== Protein content of the crude membrane fraction of human HEK293 cells (1 to 293 of 881) ==

HEK293 is a human embryonic kidney-derived cell line. A crude membrane fraction was collected during subcellular fractionation. It contains all cellular membranes, including endoplasmic reticulum, mitochondria and plasma membrane, and serves as the step before plasma membrane enrichment.

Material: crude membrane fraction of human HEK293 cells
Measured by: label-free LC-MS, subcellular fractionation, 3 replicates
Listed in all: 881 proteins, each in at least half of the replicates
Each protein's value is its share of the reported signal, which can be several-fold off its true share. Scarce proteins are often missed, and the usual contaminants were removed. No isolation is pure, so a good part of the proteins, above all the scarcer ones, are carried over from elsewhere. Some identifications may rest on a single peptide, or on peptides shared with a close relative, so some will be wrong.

Rank	Symbol	Amount (%)
1	HSPA1B	2.5
2	GAPDH	2.3
3	ALDOA	1.9
4	EEF2	1.4
5	EEF1A1	1.4
6	RPLP1	1.3
7	MDH2	1.3
8	HNRNPA2B1	1.3
9	HSPD1	1.2
10	CALR	1.1
11	PDIA6	1
12	P4HB	1
13	RPS5	1
14	YWHAE	1
15	PTBP1	0.96
16	RPS7	0.96
17	PPIA	0.9
18	PRKDC	0.89
19	HSP90B1	0.89
20	RPS10	0.87
21	VIM	0.85
22	ATP5F1B	0.85
23	HSPA8	0.83
24	HNRNPK	0.83
25	XRCC6	0.79
26	RPS13	0.75
27	RPS16	0.68
28	RPS2	0.67
29	RPS8	0.63
30	HACD3	0.62
31	A0A024R4M0	0.59
32	CKB	0.58
33	PDIA3	0.57
34	TPI1	0.57
35	GANAB	0.56
36	SLC1A5	0.56
37	FLNA	0.55
38	DDX3X	0.55
39	YWHAZ	0.53
40	CKAP4	0.52
41	H4C1	0.51
42	ENO1	0.51
43	DYNC1H1	0.49
44	VCP	0.49
45	RPL14	0.49
46	SND1	0.47
47	PHGDH	0.46
48	RPN2	0.46
49	RPL3	0.46
50	HNRNPM	0.45
51	HDLBP	0.44
52	HSP90AB1	0.43
53	DHX9	0.43
54	RPSA	0.42
55	DDOST	0.41
56	PHB2	0.41
57	EZR	0.41
58	PA2G4	0.41
59	RACK1	0.4
60	CLTC	0.4
61	HNRNPL	0.39
62	CCT2	0.39
63	MYH9	0.38
64	GCN1	0.38
65	HNRNPU	0.38
66	LAMP2	0.37
67	ACTN4	0.36
68	MYH10	0.36
69	PFN1	0.36
70	HNRNPA1	0.36
71	GALNT2	0.35
72	TCP1	0.34
73	RPL23	0.34
74	YWHAH	0.33
75	PPP2R1A	0.33
76	TLN1	0.32
77	EPRS1	0.32
78	ATP5F1A	0.32
79	KPNB1	0.31
80	RPS17	0.31
81	HSPA9	0.31
82	FASN	0.31
83	TAGLN2	0.3
84	RPL30	0.3
85	EIF5A	0.29
86	EPB41L2	0.29
87	CAD	0.29
88	XRCC5	0.29
89	IQGAP1	0.28
90	KHSRP	0.28
91	SSR1	0.28
92	KTN1	0.28
93	RPLP0	0.27
94	RPN1	0.27
95	LDHB	0.27
96	SHMT2	0.27
97	MYO1D	0.27
98	NOMO3	0.26
99	RAB7A	0.26
100	PRDX2	0.26
101	RPL15	0.25
102	GLA	0.25
103	RPS27A	0.25
104	SLC25A6	0.25
105	HSD17B4	0.25
106	RPS28	0.25
107	STOML2	0.24
108	RPS24	0.24
109	HYOU1	0.24
110	SPTBN1	0.24
111	PCBP1	0.24
112	MTHFD1	0.24
113	YWHAQ	0.24
114	SEC22B	0.24
115	RAB10	0.24
116	CCT7	0.23
117	RPS11	0.23
118	MOGS	0.23
119	RPL17	0.23
120	RPL6	0.23
121	DDX1	0.22
122	TXNDC5	0.22
123	GNAS	0.22
124	ANXA2	0.22
125	PARP1	0.22
126	DDRGK1	0.21
127	SLC3A2	0.21
128	TUFM	0.21
129	MATR3	0.2
130	FKBP10	0.2
131	IRS4	0.2
132	C1QBP	0.2
133	SERPINH1	0.2
134	YWHAG	0.2
135	ILF3	0.2
136	PKM	0.19
137	CTNNA1	0.19
138	HSPA5	0.19
139	TKT	0.19
140	ABCD3	0.19
141	PCYOX1	0.19
142	RPS29	0.18
143	ESYT1	0.18
144	CAND1	0.18
145	COX7A2	0.17
146	PGK1	0.17
147	CCT5	0.17
148	NME1-NME2	0.17
149	SFPQ	0.16
150	IGF2BP3	0.16
151	LMNA	0.16
152	ETFA	0.16
153	NPM1	0.16
154	MYO1C	0.16
155	UGGT1	0.16
156	ECHS1	0.15
157	RPS4X	0.15
158	SLC29A1	0.15
159	DSG2	0.15
160	J3KN10	0.15
161	CAPZB	0.15
162	SEPTIN7	0.15
163	GDI2	0.15
164	CNP	0.15
165	RPS3	0.15
166	RPL5	0.14
167	CDC42	0.14
168	ATP2A2	0.14
169	MYL6	0.14
170	UBA1	0.14
171	DRG1	0.14
172	ACO2	0.14
173	CD276	0.13
174	FLOT1	0.13
175	SEC23A	0.13
176	SNTB2	0.13
177	NPC1	0.13
178	PARK7	0.13
179	TFRC	0.13
180	PLS3	0.13
181	UBE2D3	0.13
182	SCP2	0.13
183	RUVBL1	0.12
184	CCT4	0.12
185	NPC2	0.12
186	AIFM1	0.12
187	SLC25A5	0.12
188	SFXN1	0.12
189	PHB1	0.12
190	SURF4	0.12
191	KRT8	0.12
192	A0A0A0MTS2	0.11
193	LMNB1	0.11
194	AHNAK	0.11
195	SNRPD1	0.11
196	HNRNPH3	0.11
197	FKBP3	0.11
198	EFNB1	0.11
199	SF3B1	0.11
200	ITGB1	0.11
201	TIMM50	0.11
202	ARHGDIA	0.11
203	RPL10A	0.11
204	HNRNPH1	0.11
205	NPEPPS	0.11
206	GAA	0.11
207	SOD1	0.11
208	ATP5F1C	0.11
209	RBM14	0.11
210	ACTN1	0.1
211	TMEM43	0.1
212	XPO1	0.1
213	LRPPRC	0.1
214	PAICS	0.1
215	ILF2	0.1
216	PSME1	0.099
217	DNM1L	0.098
218	ETF1	0.098
219	LDHA	0.097
220	LMAN2	0.096
221	ARF1	0.096
222	RAN	0.096
223	EFTUD2	0.096
224	GNAI3	0.096
225	G3BP1	0.095
226	CSE1L	0.095
227	RPA1	0.094
228	RARS1	0.094
229	PRPF19	0.093
230	LPCAT1	0.093
231	SNRNP200	0.092
232	HNRNPD	0.091
233	SNX2	0.09
234	RPL7	0.09
235	NCL	0.089
236	ATP5PD	0.089
237	SRSF7	0.089
238	EEF1G	0.089
239	SNRPA1	0.088
240	DNAJB11	0.088
241	JUP	0.088
242	SEPTIN2	0.087
243	ACTR1A	0.086
244	ANXA6	0.086
245	RCN2	0.086
246	HNRNPR	0.085
247	ERO1A	0.085
248	NDUFS3	0.085
249	FARSA	0.084
250	EEF1B2	0.084
251	CDK5RAP3	0.084
252	IGF2BP1	0.083
253	NONO	0.083
254	EIF4H	0.082
255	CCT6A	0.082
256	RPL24	0.082
257	EIF2AK2	0.082
258	ETFB	0.082
259	PSMA4	0.081
260	TMTC3	0.081
261	HMGB1	0.08
262	AP2B1	0.08
263	HADHA	0.08
264	UFL1	0.079
265	LGALS3BP	0.079
266	KPNA2	0.078
267	FMR1	0.078
268	ACLY	0.077
269	MAP1B	0.077
270	VCL	0.077
271	PRDX1	0.076
272	MARS1	0.076
273	SRP9	0.076
274	RTRAF	0.076
275	FDXR	0.076
276	FAF2	0.076
277	LARS1	0.076
278	DLD	0.075
279	NDUFA4	0.075
280	MTX2	0.074
281	IPO9	0.074
282	HNRNPDL	0.074
283	EIF2S3	0.073
284	FBL	0.072
285	RTCB	0.072
286	TMEM167A	0.071
287	TRIM28	0.07
288	MYL12A	0.07
289	IMMT	0.07
290	SCRIB	0.07
291	RPLP2	0.07
292	CTNND1	0.07
293	TPBG	0.069

Endoplasmic reticulum proteins are prominent here, including calreticulin, endoplasmin, several protein disulfide-isomerases, CKAP4 and a subunit of the oligosaccharyltransferase. Many ribosomal proteins also appear, in keeping with rough ER. Abundant cytosolic proteins such as GAPDH and aldolase are still present, so this fraction is crude rather than pure membrane.